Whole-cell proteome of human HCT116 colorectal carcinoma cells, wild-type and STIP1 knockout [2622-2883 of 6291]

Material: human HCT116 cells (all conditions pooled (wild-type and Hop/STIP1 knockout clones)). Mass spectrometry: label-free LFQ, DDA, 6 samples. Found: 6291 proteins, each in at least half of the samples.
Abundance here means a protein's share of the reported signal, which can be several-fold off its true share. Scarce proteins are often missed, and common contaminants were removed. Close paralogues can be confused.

gene,description,amount (ppm)
GEMIN4,Gem-associated protein 4,34
GTF3C2,General transcription factor 3C polypeptide 2,34
RBM42,RNA-binding protein 42,34
PODXL,Podocalyxin,34
BUD31,Protein BUD31 homolog,34
HPF1,Histone PARylation factor 1,34
FXN,"Frataxin, mitochondrial",34
ERGIC1,Endoplasmic reticulum-Golgi intermediate compartment protein 1,34
PDHX,"Pyruvate dehydrogenase protein X component, mitochondrial",34
ANAPC7,Anaphase-promoting complex subunit 7,34
MIA2,Melanoma inhibitory activity protein 2,34
SHPK,Sedoheptulokinase,34
SUOX,"Sulfite oxidase, mitochondrial",34
P3H1,Prolyl 3-hydroxylase 1,34
GLRX5,"Glutaredoxin-related protein 5, mitochondrial",34
ARHGEF16,Rho guanine nucleotide exchange factor 16,34
POLR2H,"DNA-directed RNA polymerases I, II, and III subunit RPABC3",34
HMGA2,High mobility group protein HMGI-C,34
NDUFB8,"NADH dehydrogenase [ubiquinone] 1 beta subcomplex subunit 8, mitochondrial",34
NFAT5,Nuclear factor of activated T-cells 5,34
USP3,Ubiquitin carboxyl-terminal hydrolase 3,34
AMFR,E3 ubiquitin-protein ligase AMFR,34
GTPBP10,GTP-binding protein 10,34
AURKB,Aurora kinase B,34
CEP131,Centrosomal protein of 131 kDa,34
NOL7,U3 small nucleolar RNA-associated protein NOL7,34
AP3M1,AP-3 complex subunit mu-1,34
CKS2,Cyclin-dependent kinases regulatory subunit 2,33
SRP19,Signal recognition particle 19 kDa protein,33
GNE,Bifunctional UDP-N-acetylglucosamine 2-epimerase/N-acetylmannosamine kinase,33
REXO2,"Oligoribonuclease, mitochondrial",33
UPF2,Regulator of nonsense transcripts 2,33
ATP6V0D1,V-type proton ATPase subunit d 1,33
HMOX1,Heme oxygenase 1,33
PIH1D1,PIH1 domain-containing protein 1,33
SDSL,Serine dehydratase-like,33
P4HA2,Prolyl 4-hydroxylase subunit alpha-2,33
GINS4,DNA replication complex GINS protein SLD5,33
EXOSC5,Exosome complex component RRP46,33
PRMT3,Protein arginine N-methyltransferase 3,33
TOM1,Target of Myb1 membrane trafficking protein,33
NSA2,Ribosome biogenesis protein NSA2 homolog,33
RIDA,2-iminobutanoate/2-iminopropanoate deaminase,33
SETD3,Actin-histidine N-methyltransferase,33
ARHGAP29,Rho GTPase-activating protein 29,33
CD276,CD276 antigen,33
ZBTB7A,Zinc finger and BTB domain-containing protein 7A,33
EXOC1,Exocyst complex component 1,33
ORC3,Origin recognition complex subunit 3,33
LYN,Tyrosine-protein kinase Lyn,33
NUDCD2,NudC domain-containing protein 2,33
POLA1,DNA polymerase alpha catalytic subunit,33
ISCU,Iron-sulfur cluster assembly enzyme ISCU,33
MAP4K4,Mitogen-activated protein kinase kinase kinase kinase 4,33
MRPL16,Large ribosomal subunit protein uL16m,33
KIF21A,Kinesin-like protein KIF21A,33
MICOS13,MICOS complex subunit MIC13,33
SCAF4,SR-related and CTD-associated factor 4,33
NDUFB7,NADH dehydrogenase [ubiquinone] 1 beta subcomplex subunit 7,33
CSRP1,Cysteine and glycine-rich protein 1,33
PUS1,Pseudouridylate synthase 1 homolog,33
SOAT1,Sterol O-acyltransferase 1,33
PLAUR,Urokinase plasminogen activator surface receptor,33
SPRY4,Protein sprouty homolog 4,33
FKBP10,Peptidyl-prolyl cis-trans isomerase FKBP10,33
MRPL54,Large ribosomal subunit protein mL54,33
PALD1,Paladin,33
OXSR1,Serine/threonine-protein kinase OSR1,33
TMED5,Transmembrane emp24 domain-containing protein 5,33
HDHD3,Haloacid dehalogenase-like hydrolase domain-containing protein 3,33
APPL1,DCC-interacting protein 13-alpha,33
LUZP1,Leucine zipper protein 1,33
WAPL,Wings apart-like protein homolog,33
TMEM33,Transmembrane protein 33,33
POMK,Protein O-mannose kinase,32
SUGP2,SURP and G-patch domain-containing protein 2,32
EXOSC8,Exosome complex component RRP43,32
ZC3H11A,Zinc finger CCCH domain-containing protein 11A,32
SAAL1,Protein SAAL1,32
SFXN3,Sideroflexin-3,32
THOC1,THO complex subunit 1,32
PREB,Guanine nucleotide-exchange factor SEC12,32
AKR1B1,Aldo-keto reductase family 1 member B1,32
CEP250,Centrosome-associated protein CEP250,32
PYM1,Partner of Y14 and mago,32
CCDC50,Coiled-coil domain-containing protein 50,32
CDC42SE2,CDC42 small effector protein 2,32
LSM8,U6 snRNA-associated Sm-like protein LSm8,32
ABHD12,Lysophosphatidylserine lipase ABHD12,32
MCU,"Calcium uniporter protein, mitochondrial",32
LRRC1,Leucine-rich repeat-containing protein 1,32
MEPCE,7SK snRNA methylphosphate capping enzyme,32
BCL9L,B-cell CLL/lymphoma 9-like protein,32
LUC7L,Putative RNA-binding protein Luc7-like 1,32
ABLIM1,Actin-binding LIM protein 1,32
CNOT3,CCR4-NOT transcription complex subunit 3,32
ERMP1,Endoplasmic reticulum metallopeptidase 1,32
NUDCD3,NudC domain-containing protein 3,32
LTV1,Protein LTV1 homolog,32
TOX4,TOX high mobility group box family member 4,32
STRBP,Spermatid perinuclear RNA-binding protein,32
CRTAP,Cartilage-associated protein,32
SMARCA1,SWI/SNF-related matrix-associated actin-dependent regulator of chromatin subfamily A member 1,32
MRPS24,Small ribosomal subunit protein uS3m,32
PAK1,Serine/threonine-protein kinase PAK 1,32
FAM114A2,Protein FAM114A2,32
PAXBP1,PAX3- and PAX7-binding protein 1,32
ZFAND5,AN1-type zinc finger protein 5,32
PDS5B,Sister chromatid cohesion protein PDS5 homolog B,32
PAM16,Mitochondrial import inner membrane translocase subunit TIM16,32
INCENP,Inner centromere protein,32
NUBP1,Cytosolic Fe-S cluster assembly factor NUBP1,32
VAV2,Guanine nucleotide exchange factor VAV2,31
CBX8,Chromobox protein homolog 8,31
PAIP2,Polyadenylate-binding protein-interacting protein 2,31
COX7A2L,"Cytochrome c oxidase subunit 7A2-like, mitochondrial",31
GMPR2,GMP reductase 2,31
UBFD1,Ubiquitin domain-containing protein UBFD1,31
UTP6,U3 small nucleolar RNA-associated protein 6 homolog,31
TSG101,Tumor susceptibility gene 101 protein,31
ZNG1B,Zinc-regulated GTPase metalloprotein activator 1B,31
APOO,MICOS complex subunit MIC26,31
EPB41L1,Band 4.1-like protein 1,31
CUL5,Cullin-5,31
WASL,Actin nucleation-promoting factor WASL,31
ATP6V0A1,V-type proton ATPase 116 kDa subunit a 1,31
GPT2,Alanine aminotransferase 2,31
CDKN2AIPNL,CDKN2AIP N-terminal-like protein,31
GTPBP1,GTP-binding protein 1,31
KAT7,Histone acetyltransferase KAT7,31
NSD2,Histone-lysine N-methyltransferase NSD2,31
PSMG1,Proteasome assembly chaperone 1,31
ELOVL1,Very long chain fatty acid elongase 1,31
BIN1,Myc box-dependent-interacting protein 1,31
INTS4,Integrator complex subunit 4,31
ARF6,ADP-ribosylation factor 6,31
GM2A,Ganglioside GM2 activator,31
CHUK,Inhibitor of nuclear factor kappa-B kinase subunit alpha,31
MAGED2,Melanoma-associated antigen D2,31
DNAJB4,DnaJ homolog subfamily B member 4,31
PHAX,Phosphorylated adapter RNA export protein,31
NEK9,Serine/threonine-protein kinase Nek9,31
LLGL1,Lethal(2) giant larvae protein homolog 1,31
GLIPR2,Golgi-associated plant pathogenesis-related protein 1,31
PRPF38B,Pre-mRNA-splicing factor 38B,31
TBC1D10B,TBC1 domain family member 10B,31
PRKAA1,5'-AMP-activated protein kinase catalytic subunit alpha-1,30
MARK2,Serine/threonine-protein kinase MARK2,30
GALNT1,Polypeptide N-acetylgalactosaminyltransferase 1,30
CMSS1,Protein CMSS1,30
NACC1,Nucleus accumbens-associated protein 1,30
COX7A2,"Cytochrome c oxidase subunit 7A2, mitochondrial",30
PITPNA,Phosphatidylinositol transfer protein alpha isoform,30
SUPT4H1,Transcription elongation factor SPT4,30
CWC15,Spliceosome-associated protein CWC15 homolog,30
CUTC,Copper homeostasis protein cutC homolog,30
SMPDL3B,Acid sphingomyelinase-like phosphodiesterase 3b,30
MOB1A,MOB kinase activator 1A,30
MAGT1,Dolichyl-diphosphooligosaccharide--protein glycosyltransferase subunit MAGT1,30
DCK,Deoxycytidine kinase,30
ADD3,Gamma-adducin,30
PTP4A2,Protein tyrosine phosphatase type IVA 2,30
HMGN1,Non-histone chromosomal protein HMG-14,30
PRC1,Protein regulator of cytokinesis 1,30
PRRC2B,Protein PRRC2B,30
SELENOS,Selenoprotein S,30
CGN,Cingulin,30
PPM1A,Protein phosphatase 1A,30
NDUFAF2,NADH dehydrogenase [ubiquinone] 1 alpha subcomplex assembly factor 2,30
PTPN12,Tyrosine-protein phosphatase non-receptor type 12,30
LAMP2,Lysosome-associated membrane glycoprotein 2,30
FDX1,"Adrenodoxin, mitochondrial",30
FTH1,Ferritin heavy chain,30
GATC,"Glutamyl-tRNA(Gln) amidotransferase subunit C, mitochondrial",30
NECAP1,Adaptin ear-binding coat-associated protein 1,30
MGST1,Microsomal glutathione S-transferase 1,30
SEC11A,Signal peptidase complex catalytic subunit SEC11A,30
NIPBL,Nipped-B-like protein,30
COMMD9,COMM domain-containing protein 9,30
EMC8,ER membrane protein complex subunit 8,30
ISOC2,Isochorismatase domain-containing protein 2,30
RPS6KB1,Ribosomal protein S6 kinase beta-1,30
DHX36,ATP-dependent DNA/RNA helicase DHX36,30
APOBEC3C,DNA dC->dU-editing enzyme APOBEC-3C,30
POLD2,DNA polymerase delta subunit 2,30
RBBP9,Serine hydrolase RBBP9,30
LZTFL1,Leucine zipper transcription factor-like protein 1,30
IRS1,Insulin receptor substrate 1,30
HPS6,BLOC-2 complex member HPS6,30
AKT1S1,Proline-rich AKT1 substrate 1,30
GTF2E1,General transcription factor IIE subunit 1,30
TAF4,Transcription initiation factor TFIID subunit 4,30
UBE4A,Ubiquitin conjugation factor E4 A,30
ZNF280C,Zinc finger protein 280C,30
MCCC2,"Methylcrotonoyl-CoA carboxylase beta chain, mitochondrial",30
GNPDA2,Glucosamine-6-phosphate deaminase 2,29
NDUFA3,NADH dehydrogenase [ubiquinone] 1 alpha subcomplex subunit 3,29
PELO,Protein pelota homolog,29
NOP9,Nucleolar protein 9,29
INIP,SOSS complex subunit C,29
PPHLN1,Periphilin-1,29
CSRP2,Cysteine and glycine-rich protein 2,29
RHOF,Rho-related GTP-binding protein RhoF,29
SRBD1,S1 RNA-binding domain-containing protein 1,29
ASPSCR1,Tether containing UBX domain for GLUT4,29
IVD,"Isovaleryl-CoA dehydrogenase, mitochondrial",29
ATP5ME,"ATP synthase F(0) complex subunit e, mitochondrial",29
DIABLO,Diablo IAP-binding mitochondrial protein,29
RAP2B,Ras-related protein Rap-2b,29
RHOC,Rho-related GTP-binding protein RhoC,29
SMARCAD1,SWI/SNF-related matrix-associated actin-dependent regulator of chromatin subfamily A containing DEAD/H box 1,29
GLB1,Beta-galactosidase,29
HSPBP1,Hsp70-binding protein 1,29
RGS10,Regulator of G-protein signaling 10,29
CHRAC1,Chromatin accessibility complex protein 1,29
GOSR1,Golgi SNAP receptor complex member 1,29
EPB41,Protein 4.1,29
BRD4,Bromodomain-containing protein 4,29
IRF2BP1,Interferon regulatory factor 2-binding protein 1,29
SPOUT1,28S rRNA (uridine-N(3))-methyltransferase,29
UNC13D,Protein unc-13 homolog D,29
ADAM15,Disintegrin and metalloproteinase domain-containing protein 15,29
OSBPL11,Oxysterol-binding protein-related protein 11,29
POLR2E,"DNA-directed RNA polymerases I, II, and III subunit RPABC1",29
GOSR2,Golgi SNAP receptor complex member 2,29
ADISSP,Adipose-secreted signaling protein,29
SWAP70,Switch-associated protein 70,29
CFL2,Cofilin-2,29
NOL3,Nucleolar protein 3,29
HPCAL1/HPCA,Hippocalcin-like protein 1,29
EIF2B5,Translation initiation factor eIF2B subunit epsilon,29
PLP2,Proteolipid protein 2,29
ASAH1,Acid ceramidase,29
NUDT9,"ADP-ribose pyrophosphatase, mitochondrial",29
XPO4,Exportin-4,29
ZNF148,Zinc finger protein 148,29
GFM2,"Ribosome-releasing factor 2, mitochondrial",29
PRCP,Lysosomal Pro-X carboxypeptidase,29
OSTF1,Osteoclast-stimulating factor 1,29
DNAJC17,DnaJ homolog subfamily C member 17,29
ZNF629,Zinc finger protein 629,29
EMC7,Endoplasmic reticulum membrane protein complex subunit 7,29
EHBP1L1,EH domain-binding protein 1-like protein 1,29
APLP2,Amyloid beta precursor like protein 2,29
GNG10,Guanine nucleotide-binding protein G(I)/G(S)/G(O) subunit gamma-10,29
GTPBP3,"5-taurinomethyluridine-[tRNA] synthase subunit GTPB3, mitochondrial",28
EFL1,Elongation factor-like GTPase 1,28
NCBP2,Nuclear cap-binding protein subunit 2,28
POLR2G,DNA-directed RNA polymerase II subunit RPB7,28
SDF2,Stromal cell-derived factor 2,28
CTSC,Dipeptidyl peptidase 1,28
CASP7,Caspase-7,28
POLR2D,DNA-directed RNA polymerase II subunit RPB4,28
RBM27,RNA-binding protein 27,28
TRIM23,E3 ubiquitin-protein ligase TRIM23,28
ITGA5,Integrin alpha-5,28
GSTZ1,Maleylacetoacetate isomerase,28
YKT6,Synaptobrevin homolog YKT6,28
CPNE7,Copine-7,28
ANAPC1,Anaphase-promoting complex subunit 1,28
RBM33,RNA-binding protein 33,28
COQ9,"Ubiquinone biosynthesis protein COQ9, mitochondrial",28